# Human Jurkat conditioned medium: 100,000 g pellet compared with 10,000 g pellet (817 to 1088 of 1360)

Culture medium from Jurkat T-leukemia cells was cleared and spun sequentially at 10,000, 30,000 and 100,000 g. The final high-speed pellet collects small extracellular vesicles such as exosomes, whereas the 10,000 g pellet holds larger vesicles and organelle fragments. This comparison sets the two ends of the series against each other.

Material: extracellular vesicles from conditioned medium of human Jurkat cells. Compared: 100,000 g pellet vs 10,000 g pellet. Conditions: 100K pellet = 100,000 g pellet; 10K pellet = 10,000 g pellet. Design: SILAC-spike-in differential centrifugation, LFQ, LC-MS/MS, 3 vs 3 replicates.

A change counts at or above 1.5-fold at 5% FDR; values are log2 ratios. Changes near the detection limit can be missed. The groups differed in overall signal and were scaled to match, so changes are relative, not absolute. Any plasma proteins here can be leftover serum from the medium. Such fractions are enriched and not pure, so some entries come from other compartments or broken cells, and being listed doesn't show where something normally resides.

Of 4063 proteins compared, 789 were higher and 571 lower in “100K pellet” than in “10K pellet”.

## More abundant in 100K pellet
{"symbol": "TVP23C/TVP23B", "protein": "Golgi apparatus membrane protein TVP23 homolog C", "log2_fold_change": "+1.3"}
{"symbol": "PTK2B", "protein": "Protein-tyrosine kinase 2-beta", "log2_fold_change": "+1.3"}
{"symbol": "PDCD10", "protein": "Programmed cell death protein 10", "log2_fold_change": "+1.3"}
{"symbol": "JAK3", "protein": "Tyrosine-protein kinase JAK3", "log2_fold_change": "+1.3"}
{"symbol": "SLC35B2", "protein": "Adenosine 3'-phospho 5'-phosphosulfate transporter 1", "log2_fold_change": "+1.3"}
{"symbol": "CTNNB1", "protein": "Catenin beta-1", "log2_fold_change": "+1.3"}
{"symbol": "GRK5", "protein": "G protein-coupled receptor kinase 5", "log2_fold_change": "+1.3"}
{"symbol": "RASGRP1", "protein": "RAS guanyl-releasing protein 1", "log2_fold_change": "+1.3"}
{"symbol": "TNFRSF8", "protein": "Tumor necrosis factor receptor superfamily member 8", "log2_fold_change": "+1.3"}
{"symbol": "TLN1", "protein": "Talin-1", "log2_fold_change": "+1.3"}
{"symbol": "CACHD1", "protein": "VWFA and cache domain-containing protein 1", "log2_fold_change": "+1.3"}
{"symbol": "B2M", "protein": "Beta-2-microglobulin", "log2_fold_change": "+1.3"}
{"symbol": "GNAS", "protein": "Guanine nucleotide-binding protein G(s) subunit alpha isoforms short", "log2_fold_change": "+1.3"}
{"symbol": "SRSF2", "protein": "Serine/arginine-rich splicing factor 2", "log2_fold_change": "+1.3"}
{"symbol": "VPS35L", "protein": "VPS35 endosomal protein-sorting factor-like", "log2_fold_change": "+1.3"}
{"symbol": "LCP2", "protein": "Lymphocyte cytosolic protein 2", "log2_fold_change": "+1.3"}
{"symbol": "PACSIN2", "protein": "Protein kinase C and casein kinase substrate in neurons protein 2", "log2_fold_change": "+1.3"}
{"symbol": "NECTIN1", "protein": "Nectin-1", "log2_fold_change": "+1.3"}
{"symbol": "PTGER4", "protein": "Prostaglandin E2 receptor EP4 subtype", "log2_fold_change": "+1.3"}
{"symbol": "RRAS2", "protein": "Ras-related protein R-Ras2", "log2_fold_change": "+1.3"}
{"symbol": "CSNK1G2", "protein": "Casein kinase I isoform gamma-2", "log2_fold_change": "+1.3"}
{"symbol": "APH1A", "protein": "Gamma-secretase subunit APH-1A", "log2_fold_change": "+1.3"}
{"symbol": "FAM98A", "protein": "Protein FAM98A", "log2_fold_change": "+1.3"}
{"symbol": "SNTB2", "protein": "Beta-2-syntrophin", "log2_fold_change": "+1.3"}
{"symbol": "CAPN7", "protein": "Calpain-7", "log2_fold_change": "+1.3"}
{"symbol": "SYK", "protein": "Tyrosine-protein kinase SYK", "log2_fold_change": "+1.3"}
{"symbol": "ZC3HAV1", "protein": "Zinc finger CCCH-type antiviral protein 1", "log2_fold_change": "+1.3"}
{"symbol": "NOTCH1", "protein": "Neurogenic locus notch homolog protein 1", "log2_fold_change": "+1.3"}
{"symbol": "GLIPR2", "protein": "Golgi-associated plant pathogenesis-related protein 1", "log2_fold_change": "+1.3"}
{"symbol": "LIMD1", "protein": "LIM domain-containing protein 1", "log2_fold_change": "+1.3"}
{"symbol": "RHOF", "protein": "Rho-related GTP-binding protein RhoF", "log2_fold_change": "+1.3"}
{"symbol": "VLDLR", "protein": "Very low-density lipoprotein receptor", "log2_fold_change": "+1.3"}
{"symbol": "CLCN6", "protein": "H(+)/Cl(-) exchange transporter 6", "log2_fold_change": "+1.3"}
{"symbol": "IFNAR2", "protein": "Interferon alpha/beta receptor 2", "log2_fold_change": "+1.3"}
{"symbol": "OSTF1", "protein": "Osteoclast-stimulating factor 1", "log2_fold_change": "+1.3"}
{"symbol": "KRAS", "protein": "GTPase KRas", "log2_fold_change": "+1.3"}
{"symbol": "SLCO3A1", "protein": "Solute carrier organic anion transporter family member 3A1", "log2_fold_change": "+1.3"}
{"symbol": "CD3G", "protein": "T-cell surface glycoprotein CD3 gamma chain", "log2_fold_change": "+1.3"}
{"symbol": "LCK", "protein": "Tyrosine-protein kinase Lck", "log2_fold_change": "+1.3"}
{"symbol": "GNB1", "protein": "Guanine nucleotide-binding protein G(I)/G(S)/G(T) subunit beta-1", "log2_fold_change": "+1.3"}
{"symbol": "CLDND1", "protein": "Claudin domain-containing protein 1", "log2_fold_change": "+1.3"}
{"symbol": "RAB8B", "protein": "Ras-related protein Rab-8B", "log2_fold_change": "+1.3"}
{"symbol": "EPHB2", "protein": "Ephrin type-B receptor 2", "log2_fold_change": "+1.3"}
{"symbol": "GNAQ", "protein": "Guanine nucleotide-binding protein G(q) subunit alpha", "log2_fold_change": "+1.3"}
{"symbol": "STX4", "protein": "Syntaxin-4", "log2_fold_change": "+1.3"}
{"symbol": "BROX", "protein": "BRO1 domain-containing protein BROX", "log2_fold_change": "+1.3"}
{"symbol": "YES1", "protein": "Tyrosine-protein kinase Yes", "log2_fold_change": "+1.3"}
{"symbol": "SPN", "protein": "Leukosialin", "log2_fold_change": "+1.3"}
{"symbol": "SIRPG", "protein": "Signal-regulatory protein gamma", "log2_fold_change": "+1.3"}
{"symbol": "GRHPR", "protein": "Glyoxylate reductase/hydroxypyruvate reductase", "log2_fold_change": "+1.2"}
{"symbol": "RAP1B/RAP1BL", "protein": "Ras-related protein Rap-1b", "log2_fold_change": "+1.2"}
{"symbol": "BLK", "protein": "Tyrosine-protein kinase Blk", "log2_fold_change": "+1.2"}
{"symbol": "CYRIB", "protein": "CYFIP-related Rac1 interactor B", "log2_fold_change": "+1.2"}
{"symbol": "PI4K2A", "protein": "Phosphatidylinositol 4-kinase type 2-alpha", "log2_fold_change": "+1.2"}
{"symbol": "RSPRY1", "protein": "RING finger and SPRY domain-containing protein 1", "log2_fold_change": "+1.2"}
{"symbol": "YKT6", "protein": "Synaptobrevin homolog YKT6", "log2_fold_change": "+1.2"}
{"symbol": "LSAMP", "protein": "Limbic system-associated membrane protein", "log2_fold_change": "+1.2"}
{"symbol": "TGFBR1", "protein": "TGF-beta receptor type-1", "log2_fold_change": "+1.2"}
{"symbol": "ENPP1", "protein": "Ectonucleotide pyrophosphatase/phosphodiesterase family member 1", "log2_fold_change": "+1.2"}
{"symbol": "ANTXR1", "protein": "Anthrax toxin receptor 1", "log2_fold_change": "+1.2"}
{"symbol": "THEMIS", "protein": "Protein THEMIS", "log2_fold_change": "+1.2"}
{"symbol": "ARAP2", "protein": "Arf-GAP with Rho-GAP domain, ANK repeat and PH domain-containing protein 2", "log2_fold_change": "+1.2"}
{"symbol": "ICAM2", "protein": "Intercellular adhesion molecule 2", "log2_fold_change": "+1.2"}
{"symbol": "NCSTN", "protein": "Nicastrin", "log2_fold_change": "+1.2"}
{"symbol": "JAM3", "protein": "Junctional adhesion molecule C", "log2_fold_change": "+1.2"}
{"symbol": "CD5", "protein": "T-cell surface glycoprotein CD5", "log2_fold_change": "+1.2"}
{"symbol": "SVIP", "protein": "Small VCP/p97-interacting protein", "log2_fold_change": "+1.2"}
{"symbol": "CCNYL1", "protein": "Cyclin-Y-like protein 1", "log2_fold_change": "+1.2"}
{"symbol": "GNGT2", "protein": "Guanine nucleotide-binding protein G(I)/G(S)/G(O) subunit gamma-T2", "log2_fold_change": "+1.2"}
{"symbol": "TBC1D10A", "protein": "TBC1 domain family member 10A", "log2_fold_change": "+1.2"}
{"symbol": "AKT3", "protein": "RAC-gamma serine/threonine-protein kinase", "log2_fold_change": "+1.2"}
{"symbol": "ATAT1", "protein": "Alpha-tubulin N-acetyltransferase 1", "log2_fold_change": "+1.2"}
{"symbol": "GNG5", "protein": "Guanine nucleotide-binding protein G(I)/G(S)/G(O) subunit gamma-5", "log2_fold_change": "+1.2"}
{"symbol": "ERBIN", "protein": "Erbin", "log2_fold_change": "+1.2"}
{"symbol": "STRADB", "protein": "STE20-related kinase adapter protein beta", "log2_fold_change": "+1.2"}
{"symbol": "RINL", "protein": "Ras and Rab interactor-like protein", "log2_fold_change": "+1.2"}
{"symbol": "HHIP", "protein": "Hedgehog-interacting protein", "log2_fold_change": "+1.2"}
{"symbol": "EPB41L5", "protein": "Band 4.1-like protein 5", "log2_fold_change": "+1.2"}
{"symbol": "ZDHHC20", "protein": "Palmitoyltransferase ZDHHC20", "log2_fold_change": "+1.2"}
{"symbol": "PRKD2", "protein": "Serine/threonine-protein kinase D2", "log2_fold_change": "+1.2"}
{"symbol": "CHMP5", "protein": "Charged multivesicular body protein 5", "log2_fold_change": "+1.2"}
{"symbol": "BTN3A3", "protein": "Butyrophilin subfamily 3 member A3", "log2_fold_change": "+1.2"}
{"symbol": "SHISA2", "protein": "Protein shisa-2 homolog", "log2_fold_change": "+1.2"}
{"symbol": "CDCA3", "protein": "Cell division cycle-associated protein 3", "log2_fold_change": "+1.2"}
{"symbol": "SLAMF6", "protein": "SLAM family member 6", "log2_fold_change": "+1.2"}
{"symbol": "CORO7", "protein": "Coronin-7", "log2_fold_change": "+1.2"}
{"symbol": "CLCN3", "protein": "H(+)/Cl(-) exchange transporter 3", "log2_fold_change": "+1.2"}
{"symbol": "GGT1/GGT2P/GGT3P", "protein": "Glutathione hydrolase 1 proenzyme", "log2_fold_change": "+1.2"}
{"symbol": "PAG1", "protein": "Phosphoprotein associated with glycosphingolipid-enriched microdomains 1", "log2_fold_change": "+1.2"}
{"symbol": "MBLAC2", "protein": "Acyl-coenzyme A thioesterase MBLAC2", "log2_fold_change": "+1.2"}
{"symbol": "MEAK7", "protein": "MTOR-associated protein MEAK7", "log2_fold_change": "+1.2"}
{"symbol": "ATP2C1", "protein": "Calcium-transporting ATPase type 2C member 1", "log2_fold_change": "+1.2"}
{"symbol": "SV2A", "protein": "Synaptic vesicle glycoprotein 2A", "log2_fold_change": "+1.2"}
{"symbol": "PPP2R5E", "protein": "Serine/threonine-protein phosphatase 2A 56 kDa regulatory subunit epsilon isoform", "log2_fold_change": "+1.2"}
{"symbol": "IRGQ", "protein": "Immunity-related GTPase family Q protein", "log2_fold_change": "+1.2"}
{"symbol": "IL17RA", "protein": "Interleukin-17 receptor A", "log2_fold_change": "+1.2"}
{"symbol": "PALS2", "protein": "Protein PALS2", "log2_fold_change": "+1.2"}
{"symbol": "NOTCH2", "protein": "Neurogenic locus notch homolog protein 2", "log2_fold_change": "+1.2"}
{"symbol": "PRKAA1", "protein": "5'-AMP-activated protein kinase catalytic subunit alpha-1", "log2_fold_change": "+1.2"}
{"symbol": "ACTR3", "protein": "Actin-related protein 3", "log2_fold_change": "+1.2"}
{"symbol": "TTC7A", "protein": "Tetratricopeptide repeat protein 7A", "log2_fold_change": "+1.2"}
{"symbol": "RAB4B", "protein": "Ras-related protein Rab-4B", "log2_fold_change": "+1.2"}
{"symbol": "SLC2A1", "protein": "Solute carrier family 2, facilitated glucose transporter member 1", "log2_fold_change": "+1.2"}
{"symbol": "PSMF1", "protein": "Proteasome inhibitor PI31 subunit", "log2_fold_change": "+1.2"}
{"symbol": "SH2D1A", "protein": "SH2 domain-containing protein 1A", "log2_fold_change": "+1.2"}
{"symbol": "PRKAB1", "protein": "5'-AMP-activated protein kinase subunit beta-1", "log2_fold_change": "+1.2"}
{"symbol": "SEC16A", "protein": "Protein transport protein Sec16A", "log2_fold_change": "+1.2"}
{"symbol": "SH2D2A", "protein": "SH2 domain-containing protein 2A", "log2_fold_change": "+1.2"}
{"symbol": "NIBAN2", "protein": "Protein Niban 2", "log2_fold_change": "+1.1"}
{"symbol": "HLA-A", "protein": "HLA class I histocompatibility antigen, A alpha chain", "log2_fold_change": "+1.1"}
{"symbol": "RSL1D1", "protein": "Ribosomal L1 domain-containing protein 1", "log2_fold_change": "+1.1"}
{"symbol": "LSM1", "protein": "U6 snRNA-associated Sm-like protein LSm1", "log2_fold_change": "+1.1"}
{"symbol": "CD7", "protein": "T-cell antigen CD7", "log2_fold_change": "+1.1"}
{"symbol": "GNG2", "protein": "Guanine nucleotide-binding protein G(I)/G(S)/G(O) subunit gamma-2", "log2_fold_change": "+1.1"}
{"symbol": "CAPZA1", "protein": "F-actin-capping protein subunit alpha-1", "log2_fold_change": "+1.1"}
{"symbol": "ERICH5", "protein": "Glutamate-rich protein 5", "log2_fold_change": "+1.1"}
{"symbol": "RAB7A", "protein": "Ras-related protein Rab-7a", "log2_fold_change": "+1.1"}
{"symbol": "RAB5B", "protein": "Ras-related protein Rab-5B", "log2_fold_change": "+1.1"}
{"symbol": "ILK", "protein": "Scaffold protein ILK", "log2_fold_change": "+1.1"}
{"symbol": "AHNAK", "protein": "Neuroblast differentiation-associated protein AHNAK", "log2_fold_change": "+1.1"}
{"symbol": "ATP11C", "protein": "Phospholipid-transporting ATPase IG", "log2_fold_change": "+1.1"}
{"symbol": "TM9SF2", "protein": "Transmembrane 9 superfamily member 2", "log2_fold_change": "+1.1"}
{"symbol": "RAB23", "protein": "Ras-related protein Rab-23", "log2_fold_change": "+1.1"}
{"symbol": "CD59", "protein": "CD59 glycoprotein", "log2_fold_change": "+1.1"}
{"symbol": "DERA", "protein": "Deoxyribose-phosphate aldolase", "log2_fold_change": "+1.1"}
{"symbol": "CTNNA1", "protein": "Catenin alpha-1", "log2_fold_change": "+1.1"}
{"symbol": "RAB33A", "protein": "Ras-related protein Rab-33A", "log2_fold_change": "+1.1"}
{"symbol": "NCK1", "protein": "SH2/SH3 adapter protein NCK1", "log2_fold_change": "+1.1"}
{"symbol": "GNA13", "protein": "Guanine nucleotide-binding protein subunit alpha-13", "log2_fold_change": "+1.1"}
{"symbol": "GOPC", "protein": "Golgi-associated PDZ and coiled-coil motif-containing protein", "log2_fold_change": "+1.1"}
{"symbol": "STX3", "protein": "Syntaxin-3", "log2_fold_change": "+1.1"}
{"symbol": "RHOA", "protein": "Transforming protein RhoA", "log2_fold_change": "+1.1"}
{"symbol": "MPP1", "protein": "55 kDa erythrocyte membrane protein", "log2_fold_change": "+1.1"}
{"symbol": "NEU3", "protein": "Sialidase-3", "log2_fold_change": "+1.1"}
{"symbol": "CHST11", "protein": "Carbohydrate sulfotransferase 11", "log2_fold_change": "+1.1"}
{"symbol": "CNP", "protein": "2',3'-cyclic-nucleotide 3'-phosphodiesterase", "log2_fold_change": "+1.1"}

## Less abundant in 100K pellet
{"gene": "DDX56", "protein": "Probable ATP-dependent RNA helicase DDX56", "log2_fold_change": -0.9}
{"gene": "NUP37", "protein": "Nucleoporin Nup37", "log2_fold_change": -0.9}
{"gene": "FAR1", "protein": "Fatty acyl-CoA reductase 1", "log2_fold_change": -0.9}
{"gene": "IKZF1", "protein": "DNA-binding protein Ikaros", "log2_fold_change": -0.9}
{"gene": "DCTN2", "protein": "Dynactin subunit 2", "log2_fold_change": -0.9}
{"gene": "UNK", "protein": "RING finger protein unkempt homolog", "log2_fold_change": -0.9}
{"gene": "NCL", "protein": "Nucleolin", "log2_fold_change": -0.9}
{"gene": "RIOK1", "protein": "Serine/threonine-protein kinase RIO1", "log2_fold_change": -0.9}
{"gene": "TCP11L1", "protein": "T-complex protein 11-like protein 1", "log2_fold_change": -0.9}
{"gene": "IMPDH1", "protein": "Inosine-5'-monophosphate dehydrogenase 1", "log2_fold_change": -0.9}
{"gene": "LMNB1", "protein": "Lamin-B1", "log2_fold_change": -0.9}
{"gene": "NUP88", "protein": "Nuclear pore complex protein Nup88", "log2_fold_change": -0.9}
{"gene": "MYL12B", "protein": "Myosin regulatory light chain 12B", "log2_fold_change": -0.9}
{"gene": "CNN3", "protein": "Calponin-3", "log2_fold_change": -0.9}
{"gene": "CLIP1", "protein": "CAP-Gly domain-containing linker protein 1", "log2_fold_change": -0.9}
{"gene": "TMF1", "protein": "TATA element modulatory factor", "log2_fold_change": -0.9}
{"gene": "RPL22", "protein": "Large ribosomal subunit protein eL22", "log2_fold_change": -0.9}
{"gene": "LSM12", "protein": "Protein LSM12", "log2_fold_change": -0.9}
{"gene": "HNRNPH1", "protein": "Heterogeneous nuclear ribonucleoprotein H", "log2_fold_change": -0.9}
{"gene": "SNX3", "protein": "Sorting nexin-3", "log2_fold_change": -0.9}
{"gene": "CDC27", "protein": "Cell division cycle protein 27 homolog", "log2_fold_change": -0.9}
{"gene": "CDC73", "protein": "Parafibromin", "log2_fold_change": -0.9}
{"gene": "DCXR", "protein": "L-xylulose reductase", "log2_fold_change": -0.9}
{"gene": "SNRPA", "protein": "U1 small nuclear ribonucleoprotein A", "log2_fold_change": -0.9}
{"gene": "AP2A2", "protein": "AP-2 complex subunit alpha-2", "log2_fold_change": -0.9}
{"gene": "BTF3", "protein": "Transcription factor BTF3", "log2_fold_change": -0.9}
{"gene": "HIKESHI", "protein": "Protein Hikeshi", "log2_fold_change": -0.9}
{"gene": "NACA", "protein": "Nascent polypeptide-associated complex subunit alpha", "log2_fold_change": -0.9}
{"gene": "FH", "protein": "Fumarate hydratase, mitochondrial", "log2_fold_change": -0.9}
{"gene": "SPDL1", "protein": "Protein Spindly", "log2_fold_change": -0.9}
{"gene": "LRWD1", "protein": "Leucine-rich repeat and WD repeat-containing protein 1", "log2_fold_change": -0.9}
{"gene": "STAU1", "protein": "Double-stranded RNA-binding protein Staufen homolog 1", "log2_fold_change": -0.9}
{"gene": "SERBP1", "protein": "SERPINE1 mRNA-binding protein 1", "log2_fold_change": -0.9}
{"gene": "RPS13", "protein": "Small ribosomal subunit protein uS15", "log2_fold_change": -0.9}
{"gene": "HNRNPAB", "protein": "Heterogeneous nuclear ribonucleoprotein A/B", "log2_fold_change": -0.9}
{"gene": "NIP7", "protein": "60S ribosome subunit biogenesis protein NIP7 homolog", "log2_fold_change": -0.9}
{"gene": "COG5", "protein": "Conserved oligomeric Golgi complex subunit 5", "log2_fold_change": -0.9}
{"gene": "PCNA", "protein": "Proliferating cell nuclear antigen", "log2_fold_change": -0.9}
{"gene": "RACK1", "protein": "Small ribosomal subunit protein RACK1", "log2_fold_change": -0.9}
{"gene": "SNRPD3", "protein": "Small nuclear ribonucleoprotein Sm D3", "log2_fold_change": -0.9}
{"gene": "RPLP2", "protein": "Large ribosomal subunit protein P2", "log2_fold_change": -0.9}
{"gene": "RPS15A", "protein": "Small ribosomal subunit protein uS8", "log2_fold_change": -0.9}
{"gene": "ELAVL1", "protein": "ELAV-like protein 1", "log2_fold_change": -0.8}
{"gene": "PRKCSH", "protein": "Glucosidase 2 subunit beta", "log2_fold_change": -0.8}
{"gene": "WDR3", "protein": "WD repeat-containing protein 3", "log2_fold_change": -0.8}
{"gene": "SATB1", "protein": "DNA-binding protein SATB1", "log2_fold_change": -0.8}
{"gene": "FAM120A", "protein": "Constitutive coactivator of PPAR-gamma-like protein 1", "log2_fold_change": -0.8}
{"gene": "DCTN1", "protein": "Dynactin subunit 1", "log2_fold_change": -0.8}
{"gene": "STT3B", "protein": "Dolichyl-diphosphooligosaccharide--protein glycosyltransferase subunit STT3B", "log2_fold_change": -0.8}
{"gene": "ACTR1A", "protein": "Alpha-centractin", "log2_fold_change": -0.8}
{"gene": "SRP14", "protein": "Signal recognition particle 14 kDa protein", "log2_fold_change": -0.8}
{"gene": "HNRNPL", "protein": "Heterogeneous nuclear ribonucleoprotein L", "log2_fold_change": -0.8}
{"gene": "MIF4GD", "protein": "MIF4G domain-containing protein", "log2_fold_change": -0.8}
{"gene": "NASP", "protein": "Nuclear autoantigenic sperm protein", "log2_fold_change": -0.8}
{"gene": "PDCD4", "protein": "Programmed cell death protein 4", "log2_fold_change": -0.8}
{"gene": "CGGBP1", "protein": "CGG triplet repeat-binding protein 1", "log2_fold_change": -0.8}
{"gene": "SEPTIN11", "protein": "Septin-11", "log2_fold_change": -0.8}
{"gene": "NUP98", "protein": "Nuclear pore complex protein Nup98-Nup96", "log2_fold_change": -0.8}
{"gene": "BIN2", "protein": "Bridging integrator 2", "log2_fold_change": -0.8}
{"gene": "RANBP3", "protein": "Ran-binding protein 3", "log2_fold_change": -0.8}
{"gene": "ATXN2L", "protein": "Ataxin-2-like protein", "log2_fold_change": -0.8}
{"gene": "SF3A3", "protein": "Splicing factor 3A subunit 3", "log2_fold_change": -0.8}
{"gene": "PPM1G", "protein": "Protein phosphatase 1G", "log2_fold_change": -0.8}
{"gene": "RPN2", "protein": "Dolichyl-diphosphooligosaccharide--protein glycosyltransferase subunit 2", "log2_fold_change": -0.8}
{"gene": "CAT", "protein": "Catalase", "log2_fold_change": -0.8}
{"gene": "CEP55", "protein": "Centrosomal protein of 55 kDa", "log2_fold_change": -0.8}
{"gene": "PGRMC1", "protein": "Membrane-associated progesterone receptor component 1", "log2_fold_change": -0.8}
{"gene": "CNN2", "protein": "Calponin-2", "log2_fold_change": -0.8}
{"gene": "ACAA2", "protein": "3-ketoacyl-CoA thiolase, mitochondrial", "log2_fold_change": -0.8}
{"gene": "PABPC1/PABPC3", "protein": "Polyadenylate-binding protein 1", "log2_fold_change": -0.8}
{"gene": "SF3A1", "protein": "Splicing factor 3A subunit 1", "log2_fold_change": -0.8}
{"gene": "UBE2R2", "protein": "Ubiquitin-conjugating enzyme E2 R2", "log2_fold_change": -0.8}
{"gene": "SNRNP40", "protein": "U5 small nuclear ribonucleoprotein 40 kDa protein", "log2_fold_change": -0.8}
{"gene": "SMARCB1", "protein": "SWI/SNF-related matrix-associated actin-dependent regulator of chromatin subfamily B member 1", "log2_fold_change": -0.8}
{"gene": "COPS2", "protein": "COP9 signalosome complex subunit 2", "log2_fold_change": -0.8}
{"gene": "TKT", "protein": "Transketolase", "log2_fold_change": -0.8}
{"gene": "CLASP1", "protein": "CLIP-associating protein 1", "log2_fold_change": -0.8}
{"gene": "FAM98B", "protein": "Protein FAM98B", "log2_fold_change": -0.8}
{"gene": "LARP1", "protein": "La-related protein 1", "log2_fold_change": -0.8}
{"gene": "RNF213", "protein": "E3 ubiquitin-protein ligase RNF213", "log2_fold_change": -0.8}
{"gene": "SNRPA1", "protein": "U2 small nuclear ribonucleoprotein A'", "log2_fold_change": -0.8}
{"gene": "KPNA2", "protein": "Importin subunit alpha-1", "log2_fold_change": -0.8}
{"gene": "SMARCA4", "protein": "SWI/SNF-related matrix-associated actin-dependent regulator of chromatin subfamily A member 4", "log2_fold_change": -0.8}
{"gene": "MYH9", "protein": "Myosin-9", "log2_fold_change": -0.8}
{"gene": "NUP93", "protein": "Nuclear pore complex protein Nup93", "log2_fold_change": -0.8}
{"gene": "EIF4G1", "protein": "Eukaryotic translation initiation factor 4 gamma 1", "log2_fold_change": -0.8}
{"gene": "LASP1", "protein": "LIM and SH3 domain protein 1", "log2_fold_change": -0.8}
{"gene": "COPS3", "protein": "COP9 signalosome complex subunit 3", "log2_fold_change": -0.8}
{"gene": "MYL6B", "protein": "Myosin light chain 6B", "log2_fold_change": -0.8}
{"gene": "HYPK", "protein": "Huntingtin-interacting protein K", "log2_fold_change": -0.7}
{"gene": "EXOSC10", "protein": "Exosome complex component 10", "log2_fold_change": -0.7}
{"gene": "TUBA4A", "protein": "Tubulin alpha-4A chain", "log2_fold_change": -0.7}
{"gene": "MYL6", "protein": "Myosin light polypeptide 6", "log2_fold_change": -0.7}
{"gene": "SUPT6H", "protein": "Transcription elongation factor SPT6", "log2_fold_change": -0.7}
{"gene": "HNRNPF", "protein": "Heterogeneous nuclear ribonucleoprotein F", "log2_fold_change": -0.7}
{"gene": "RCL1", "protein": "RNA 3'-terminal phosphate cyclase-like protein", "log2_fold_change": -0.7}
{"gene": "SNRPC", "protein": "U1 small nuclear ribonucleoprotein C", "log2_fold_change": -0.7}
{"gene": "FXR1", "protein": "RNA-binding protein FXR1", "log2_fold_change": -0.7}
{"gene": "UACA", "protein": "Uveal autoantigen with coiled-coil domains and ankyrin repeats", "log2_fold_change": -0.7}
{"gene": "DNAJC7", "protein": "DnaJ homolog subfamily C member 7", "log2_fold_change": -0.7}
{"gene": "NOP58", "protein": "Nucleolar protein 58", "log2_fold_change": -0.7}
{"gene": "MCM5", "protein": "DNA replication licensing factor MCM5", "log2_fold_change": -0.7}
{"gene": "PITPNA", "protein": "Phosphatidylinositol transfer protein alpha isoform", "log2_fold_change": -0.7}
{"gene": "DYNC1I2", "protein": "Cytoplasmic dynein 1 intermediate chain 2", "log2_fold_change": -0.7}
{"gene": "NUP54", "protein": "Nucleoporin p54", "log2_fold_change": -0.7}
{"gene": "RPS18", "protein": "Small ribosomal subunit protein uS13", "log2_fold_change": -0.7}
{"gene": "HNRNPA3", "protein": "Heterogeneous nuclear ribonucleoprotein A3", "log2_fold_change": -0.7}
{"gene": "RPL32", "protein": "Large ribosomal subunit protein eL32", "log2_fold_change": -0.7}
{"gene": "GOLGA3", "protein": "Golgin subfamily A member 3", "log2_fold_change": -0.7}
{"gene": "LRCH1", "protein": "Leucine-rich repeat and calponin homology domain-containing protein 1", "log2_fold_change": -0.7}
{"gene": "DCTN3", "protein": "Dynactin subunit 3", "log2_fold_change": -0.7}
{"gene": "HERC4", "protein": "Probable E3 ubiquitin-protein ligase HERC4", "log2_fold_change": -0.7}
{"gene": "NSUN2", "protein": "RNA cytosine C(5)-methyltransferase NSUN2", "log2_fold_change": -0.7}
{"gene": "RFC2", "protein": "Replication factor C subunit 2", "log2_fold_change": -0.7}
{"gene": "PHKB", "protein": "Phosphorylase b kinase regulatory subunit beta", "log2_fold_change": -0.7}
{"gene": "SF1", "protein": "Splicing factor 1", "log2_fold_change": -0.7}
{"gene": "TMOD3", "protein": "Tropomodulin-3", "log2_fold_change": -0.7}
{"gene": "PSMA5", "protein": "Proteasome subunit alpha type-5", "log2_fold_change": -0.7}
{"gene": "TPM1", "protein": "Tropomyosin alpha-1 chain", "log2_fold_change": -0.7}
{"gene": "RPS20", "protein": "Small ribosomal subunit protein uS10", "log2_fold_change": -0.7}
{"gene": "KARS1", "protein": "Lysine--tRNA ligase", "log2_fold_change": -0.7}
{"gene": "MCM4", "protein": "DNA replication licensing factor MCM4", "log2_fold_change": -0.7}
{"gene": "SMS", "protein": "Spermine synthase", "log2_fold_change": -0.7}
{"gene": "DDX39B", "protein": "Spliceosome RNA helicase DDX39B", "log2_fold_change": -0.7}
{"gene": "CASP6", "protein": "Caspase-6", "log2_fold_change": -0.7}
{"gene": "PRPF8", "protein": "Pre-mRNA-processing-splicing factor 8", "log2_fold_change": -0.6}
{"gene": "PSMA6", "protein": "Proteasome subunit alpha type-6", "log2_fold_change": -0.6}
{"gene": "TNPO1", "protein": "Transportin-1", "log2_fold_change": -0.6}
{"gene": "PFKFB2", "protein": "6-phosphofructo-2-kinase/fructose-2,6-bisphosphatase 2", "log2_fold_change": -0.6}
{"gene": "RECQL", "protein": "ATP-dependent DNA helicase Q1", "log2_fold_change": -0.6}
{"gene": "FARSB", "protein": "Phenylalanine--tRNA ligase beta subunit", "log2_fold_change": -0.6}
{"gene": "BZW1", "protein": "eIF5-mimic protein 2", "log2_fold_change": -0.6}
{"gene": "RFC3", "protein": "Replication factor C subunit 3", "log2_fold_change": -0.6}
{"gene": "SEPTIN9", "protein": "Septin-9", "log2_fold_change": -0.6}
{"gene": "PA2G4", "protein": "Proliferation-associated protein 2G4", "log2_fold_change": -0.6}
{"gene": "OSGEP", "protein": "tRNA N6-adenosine threonylcarbamoyltransferase", "log2_fold_change": -0.6}